Candida albicans Large ribosomal subunit protein mL43 (MRPL51) [Q5A3J1]

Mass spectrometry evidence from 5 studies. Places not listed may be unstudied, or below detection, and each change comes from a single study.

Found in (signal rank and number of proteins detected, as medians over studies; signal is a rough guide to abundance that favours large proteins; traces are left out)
cultured cells — rank 1400 of 3600 (3 studies, 730 to 1600)
bone marrow-derived macrophages (Mus musculus with Candida albicans) — rank 4200 of 9300 (1 study)

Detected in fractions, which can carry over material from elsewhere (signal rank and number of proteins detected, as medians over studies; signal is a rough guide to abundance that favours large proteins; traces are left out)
cultured cells, mitochondria — rank 600 of 2000 (1 study)

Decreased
gid5 deletion vs wild type — Candida albicans cells — 1.5x (n=3)